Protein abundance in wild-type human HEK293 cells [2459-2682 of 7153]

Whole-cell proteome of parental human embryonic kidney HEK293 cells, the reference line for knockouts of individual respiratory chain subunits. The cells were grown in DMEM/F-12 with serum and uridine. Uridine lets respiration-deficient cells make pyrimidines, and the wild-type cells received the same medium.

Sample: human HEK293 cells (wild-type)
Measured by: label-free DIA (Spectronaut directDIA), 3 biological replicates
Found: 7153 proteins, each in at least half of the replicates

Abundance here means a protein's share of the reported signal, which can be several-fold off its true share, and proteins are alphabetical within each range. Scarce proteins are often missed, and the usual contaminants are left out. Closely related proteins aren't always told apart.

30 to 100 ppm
gene	accession	protein
AAMDC	Q9H7C9	Mth938 domain-containing protein
ABHD11	Q8NFV4	sn-1-specific diacylglycerol lipase ABHD11
ACSL1	P33121	Long-chain-fatty-acid--CoA ligase 1
ADO	Q96SZ5	2-aminoethanethiol dioxygenase
ALKBH5	Q6P6C2	RNA demethylase ALKBH5
ANAPC7	Q9UJX3	Anaphase-promoting complex subunit 7
ARL2	P36404	ADP-ribosylation factor-like protein 2
ARL6IP4	Q66PJ3	ADP-ribosylation factor-like protein 6-interacting protein 4
ARMC6	Q6NXE6	Armadillo repeat-containing protein 6
ATAD2B	Q9ULI0	ATPase family AAA domain-containing protein 2B
ATP11C	Q8NB49	Phospholipid-transporting ATPase IG
BIRC6	Q9NR09	Dual E2 ubiquitin-conjugating enzyme/E3 ubiquitin-protein ligase BIRC6
BLOC1S2	Q6QNY1	Biogenesis of lysosome-related organelles complex 1 subunit 2
BUD31	P41223	Protein BUD31 homolog
C1orf122	Q6ZSJ8	Uncharacterized protein C1orf122
CADM4	Q8NFZ8	Cell adhesion molecule 4
CAPN1	P07384	Calpain-1 catalytic subunit
CASP3	P42574	Caspase-3
CBX8	Q9HC52	Chromobox protein homolog 8
CCDC51	Q96ER9	Mitochondrial potassium channel
CD320	Q9NPF0	CD320 antigen
CD47	Q08722	Leukocyte surface antigen CD47
CD55	P08174	Complement decay-accelerating factor
CFAP20	Q9Y6A4	Cilia- and flagella-associated protein 20
CFDP1	Q9UEE9	Craniofacial development protein 1
CGGBP1	Q9UFW8	CGG triplet repeat-binding protein 1
CHCHD4	Q8N4Q1	Mitochondrial intermembrane space import and assembly protein 40
CHMP1B	Q7LBR1	Charged multivesicular body protein 1b
CHMP5	Q9NZZ3	Charged multivesicular body protein 5
CMTR1	Q8N1G2	Cap-specific mRNA (nucleoside-2'-O-)-methyltransferase 1
COQ5	Q5HYK3	2-methoxy-6-polyprenyl-1,4-benzoquinol methylase, mitochondrial
CPS1	P31327	Carbamoyl-phosphate synthase [ammonia], mitochondrial
CTBP2	P56545	C-terminal-binding protein 2
CTNNBL1	Q8WYA6	Beta-catenin-like protein 1
CTSZ	Q9UBR2	Cathepsin Z
CYB5R1	Q9UHQ9	NADH-cytochrome b5 reductase 1
DIS3	Q9Y2L1	Exosome complex exonuclease RRP44
DIS3L2	Q8IYB7	DIS3-like exonuclease 2
DMAC1	Q96GE9	Distal membrane-arm assembly complex protein 1
DNAJC10	Q8IXB1	DnaJ homolog subfamily C member 10
DNAJC2	Q99543	DnaJ homolog subfamily C member 2
EHD3	Q9NZN3	EH domain-containing protein 3
EIF2AK2	P19525	Interferon-induced, double-stranded RNA-activated protein kinase
EIF2B2	P49770	Translation initiation factor eIF2B subunit beta
EMC3	Q9P0I2	ER membrane protein complex subunit 3
ERGIC1	Q969X5	Endoplasmic reticulum-Golgi intermediate compartment protein 1
ETFDH	Q16134	Electron transfer flavoprotein-ubiquinone oxidoreductase, mitochondrial
EXOC3	O60645	Exocyst complex component 3
FADS2	O95864	Acyl-CoA 6-desaturase
FANCD2	Q9BXW9	Fanconi anemia group D2 protein
FKBP14	Q9NWM8	Peptidyl-prolyl cis-trans isomerase FKBP14
FOXK2	Q01167	Forkhead box protein K2
FUCA2	Q9BTY2	Plasma alpha-L-fucosidase
GGA1	Q9UJY5	ADP-ribosylation factor-binding protein GGA1
GIT1	Q9Y2X7	ARF GTPase-activating protein GIT1
GMDS	O60547	GDP-mannose 4,6 dehydratase
GMFB	P60983	Glia maturation factor beta
GMPR2	Q9P2T1	GMP reductase 2
GNA13	Q14344	Guanine nucleotide-binding protein subunit alpha-13
GNAI1	P63096	Guanine nucleotide-binding protein G(i) subunit alpha-1
GNAQ	P50148	Guanine nucleotide-binding protein G(q) subunit alpha
GOLGA5	Q8TBA6	Golgin subfamily A member 5
GOLT1B	Q9Y3E0	Vesicle transport protein GOT1B
GPAA1	O43292	GPI-anchor transamidase component GPAA1
GTF2F1	P35269	General transcription factor IIF subunit 1
GTF2F2	P13984	General transcription factor IIF subunit 2
GTF2H3	Q13889	General transcription factor IIH subunit 3
GTF3C3	Q9Y5Q9	General transcription factor 3C polypeptide 3
GTF3C4	Q9UKN8	General transcription factor 3C polypeptide 4
GTPBP10	A4D1E9	GTP-binding protein 10
GXYLT1	Q4G148	Glucoside xylosyltransferase 1
HECTD1	Q9ULT8	E3 ubiquitin-protein ligase HECTD1
HGS	O14964	Hepatocyte growth factor-regulated tyrosine kinase substrate
HSDL1	Q3SXM5	Inactive hydroxysteroid dehydrogenase-like protein 1
HTT	P42858	Huntingtin
IQGAP2	Q13576	Ras GTPase-activating-like protein IQGAP2
ISOC2	Q96AB3	Isochorismatase domain-containing protein 2
KIF2C	Q99661	Kinesin-like protein KIF2C
KIF5C	O60282	Kinesin heavy chain isoform 5C
KIN	O60870	DNA/RNA-binding protein KIN17
KLC4	Q9NSK0	Kinesin light chain 4
LIG1	P18858	DNA ligase 1
LRPAP1	P30533	Alpha-2-macroglobulin receptor-associated protein
LSG1	Q9H089	Large subunit GTPase 1 homolog
LYPLAL1	Q5VWZ2	Lysophospholipase-like protein 1
M6PR	P20645	Cation-dependent mannose-6-phosphate receptor
MACF1	Q9UPN3	Microtubule-actin cross-linking factor 1, isoforms 1/2/3/4/5
MAP1S	Q66K74	Microtubule-associated protein 1S
MAPRE2	Q15555	Microtubule-associated protein RP/EB family member 2
MBLAC2	Q68D91	Acyl-coenzyme A thioesterase MBLAC2
MBOAT7	Q96N66	Membrane-bound acylglycerophosphatidylinositol O-acyltransferase MBOAT7
MCAT	Q8IVS2	Malonyl-CoA-acyl carrier protein transacylase, mitochondrial
MCRIP1	C9JLW8	Mapk-regulated corepressor-interacting protein 1
MECP2	P51608	Methyl-CpG-binding protein 2
METAP1	P53582	Methionine aminopeptidase 1
MGST3	O14880	Glutathione S-transferase 3, mitochondrial
MIPEP	Q99797	Mitochondrial intermediate peptidase
MKKS	Q9HB66	Alternative protein MKKS
MKRN2	Q9H000	E3 ubiquitin-protein ligase makorin-2
MMP15	P51511	Matrix metalloproteinase-15
MOB4	Q9Y3A3	MOB-like protein phocein
MORF4L1	Q9UBU8	Mortality factor 4-like protein 1
MRPL10	Q7Z7H8	Large ribosomal subunit protein uL10m
MRPL19	P49406	Large ribosomal subunit protein bL19m
MRPL34	Q9BQ48	Large ribosomal subunit protein bL34m
MRPL4	Q9BYD3	Large ribosomal subunit protein uL4m
MRPL48	Q96GC5	Large ribosomal subunit protein mL48
MT-ATP8	P03928	ATP synthase F(0) complex subunit 8
MT-ND2	P03891	NADH-ubiquinone oxidoreductase chain 2
MTA3	Q9BTC8	Metastasis-associated protein MTA3
MTCH2	Q9Y6C9	Mitochondrial carrier homolog 2
MTIF2	P46199	Translation initiation factor IF-2, mitochondrial
MYDGF	Q969H8	Myeloid-derived growth factor
NDFIP1	Q9BT67	NEDD4 family-interacting protein 1
NDUFB5	O43674	NADH dehydrogenase [ubiquinone] 1 beta subcomplex subunit 5, mitochondrial
NKAP	Q8N5F7	NF-kappa-B-activating protein
NME3	Q13232	Nucleoside diphosphate kinase 3
NOC4L	Q9BVI4	Nucleolar complex protein 4 homolog
NT5C3A	Q9H0P0	Cytosolic 5'-nucleotidase 3A
NUBP2	Q9Y5Y2	Cytosolic Fe-S cluster assembly factor NUBP2
NUBPL	Q8TB37	Iron-sulfur cluster transfer protein NUBPL
NXN	Q6DKJ4	Nucleoredoxin
OXSR1	O95747	Serine/threonine-protein kinase OSR1
P3H4	Q92791	Endoplasmic reticulum protein SC65
PACSIN3	Q9UKS6	Protein kinase C and casein kinase substrate in neurons protein 3
PAK4	O96013	Serine/threonine-protein kinase PAK 4
PAPSS2	O95340	Bifunctional 3'-phosphoadenosine 5'-phosphosulfate synthase 2
PCCB	P05166	Propionyl-CoA carboxylase beta chain, mitochondrial
PCK2	Q16822	Phosphoenolpyruvate carboxykinase [GTP], mitochondrial
PDCD2	Q16342	Programmed cell death protein 2
PDCL3	Q9H2J4	Phosducin-like protein 3
PDK1	Q15118	[Pyruvate dehydrogenase (acetyl-transferring)] kinase isozyme 1, mitochondrial
PEA15	Q15121	Astrocytic phosphoprotein PEA-15
PHF14	O94880	PHD finger protein 14
PLCB1	Q9NQ66	1-phosphatidylinositol 4,5-bisphosphate phosphodiesterase beta-1
PLPBP	O94903	Pyridoxal phosphate homeostasis protein
POGLUT3	Q7Z4H8	Protein O-glucosyltransferase 3
POLR1F	Q3B726	DNA-directed RNA polymerase I subunit RPA43
POLR2I	P36954	DNA-directed RNA polymerase II subunit RPB9
POLR2L	P62875	DNA-directed RNA polymerases I, II, and III subunit RPABC5
PPHLN1	Q8NEY8	Periphilin-1
PPP1R8	Q12972	Nuclear inhibitor of protein phosphatase 1
PPP1R9B	Q96SB3	Neurabin-2
PPP6R3	Q5H9R7	Serine/threonine-protein phosphatase 6 regulatory subunit 3
PRIM2	P49643	DNA primase large subunit
PRTFDC1	Q9NRG1	Phosphoribosyltransferase domain-containing protein 1
PSMB3	P49720	Proteasome subunit beta type-3
PSMD12	O00232	26S proteasome non-ATPase regulatory subunit 12
PURA	Q00577	Transcriptional activator protein Pur-alpha
RAB3GAP1	Q15042	Rab3 GTPase-activating protein catalytic subunit
RAB3GAP2	Q9H2M9	Rab3 GTPase-activating protein non-catalytic subunit
RAB8A	P61006	Ras-related protein Rab-8A
RBM19	Q9Y4C8	Probable RNA-binding protein 19
RDH14	Q9HBH5	Retinol dehydrogenase 14
REXO4	Q9GZR2	RNA exonuclease 4
RHEB	Q15382	GTP-binding protein Rheb
RMDN1	Q96DB5	Regulator of microtubule dynamics protein 1
RNF40	O75150	E3 ubiquitin-protein ligase BRE1B
RPRD2	Q5VT52	Regulation of nuclear pre-mRNA domain-containing protein 2
RSL24D1	Q9UHA3	Probable ribosome biogenesis protein RLP24
RUFY1	Q96T51	RUN and FYVE domain-containing protein 1
RWDD1	Q9H446	RWD domain-containing protein 1
SAMD4B	Q5PRF9	Protein Smaug homolog 2
SAMHD1	Q9Y3Z3	Deoxynucleoside triphosphate triphosphohydrolase SAMHD1
SAP130	Q9H0E3	Histone deacetylase complex subunit SAP130
SCPEP1	Q9HB40	Retinoid-inducible serine carboxypeptidase
SEC13	P55735	Protein SEC13 homolog
SEC24A	O95486	Protein transport protein Sec24A
SFSWAP	Q12872	Splicing factor, suppressor of white-apricot homolog
SLC30A1	Q9Y6M5	Proton-coupled zinc antiporter SLC30A1
SLX9	Q9NSI2	Ribosome biogenesis protein SLX9 homolog
SMIM8	Q96KF7	Small integral membrane protein 8
SMNDC1	O75940	Survival of motor neuron-related-splicing factor 30
SMPD4	Q9NXE4	Sphingomyelin phosphodiesterase 4
SNX27	Q96L92	Sorting nexin-27
SNX6	Q9UNH7	Sorting nexin-6
SPTLC2	O15270	Serine palmitoyltransferase 2
SRC	P12931	Proto-oncogene tyrosine-protein kinase Src
SRFBP1	Q8NEF9	Serum response factor-binding protein 1
STXBP3	O00186	Syntaxin-binding protein 3
SURF6	O75683	Surfeit locus protein 6
TAMM41	Q96BW9	Phosphatidate cytidylyltransferase, mitochondrial
TBC1D4	O60343	TBC1 domain family member 4
TBCC	Q15814	Tubulin-specific chaperone C
TBL2	Q9Y4P3	Transducin beta-like protein 2
TEX264	Q9Y6I9	Testis-expressed protein 264
TIMM21	Q9BVV7	Mitochondrial import inner membrane translocase subunit Tim21
TIMMDC1	Q9NPL8	Complex I assembly factor TIMMDC1, mitochondrial
TIPRL	O75663	TIP41-like protein
TLCD3A	Q8TBR7	TLC domain-containing protein 3A
TM9SF3	Q9HD45	Transmembrane 9 superfamily member 3
TMEM230	Q96A57	Transmembrane protein 230
TMX2	Q9Y320	Thioredoxin-related transmembrane protein 2
TMX4	Q9H1E5	Thioredoxin-related transmembrane protein 4
TNFRSF10B	O14763	Tumor necrosis factor receptor superfamily member 10B
TNKS1BP1	Q9C0C2	182 kDa tankyrase-1-binding protein
TPM1	P09493	Tropomyosin alpha-1 chain
TRIR	Q9BQ61	Telomerase RNA component interacting RNase
TRNT1	Q96Q11	CCA tRNA nucleotidyltransferase 1, mitochondrial
TSNAX	Q99598	Translin-associated protein X
TUBAL3	A6NHL2	Tubulin alpha chain-like 3
TWF1	Q12792	Twinfilin-1
TXNDC9	O14530	Thioredoxin domain-containing protein 9
UBFD1	O14562	Ubiquitin domain-containing protein UBFD1
UBR4	Q5T4S7	E3 ubiquitin-protein ligase UBR4
UBXN7	O94888	UBX domain-containing protein 7
UCHL3	P15374	Ubiquitin carboxyl-terminal hydrolase isozyme L3
URB1	O60287	Nucleolar pre-ribosomal-associated protein 1
URB2	Q14146	Unhealthy ribosome biogenesis protein 2 homolog
UTP4	Q969X6	U3 small nucleolar RNA-associated protein 4 homolog
UTRN	P46939	Utrophin
VAMP7	P51809	Vesicle-associated membrane protein 7
VBP1	P61758	Prefoldin subunit 3
VKORC1L1	Q8N0U8	Vitamin K epoxide reductase complex subunit 1-like protein 1
VPS45	Q9NRW7	Vacuolar protein sorting-associated protein 45
VTI1B	Q9UEU0	Vesicle transport through interaction with t-SNAREs homolog 1B
WDR11	Q9BZH6	WD repeat-containing protein 11
WDR75	Q8IWA0	WD repeat-containing protein 75
XIAP	P98170	E3 ubiquitin-protein ligase XIAP
YIPF2	Q9BWQ6	Protein YIPF2
YTHDC2	Q9H6S0	3'-5' RNA helicase YTHDC2
YTHDF3	Q7Z739	YTH domain-containing family protein 3
ZNF711	Q9Y462	Zinc finger protein 711
ZRANB2	O95218	Zinc finger Ran-binding domain-containing protein 2